## Plasmodium falciparum PF3D7_0601900 Uncharacterized protein

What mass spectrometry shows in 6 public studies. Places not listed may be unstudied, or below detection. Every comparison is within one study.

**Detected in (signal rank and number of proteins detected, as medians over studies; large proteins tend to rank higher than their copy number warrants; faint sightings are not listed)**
• cultured cells — no. 460 of 3500 (3 studies, 220 to 1000)
• asexual blood stage (Plasmodium falciparum with Homo sapiens) — no. 780 of 5900 (1 study)
• cultured cells (Plasmodium falciparum with Homo sapiens) — no. 1100 of 2500 (1 study)
• gametocytes — no. 1400 of 4300 (1 study)

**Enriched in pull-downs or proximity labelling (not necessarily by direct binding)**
• probe 1590 pull-down vs DMSO control, in probe pull-downs from saponin-freed Plasmodium falciparum 3D7 blood-stage parasites: quantified only in probe 1590 (n=3)
• probe 1591 pull-down vs DMSO control, in probe pull-downs from saponin-freed Plasmodium falciparum 3D7 blood-stage parasites: quantified only in probe 1591 (n=3)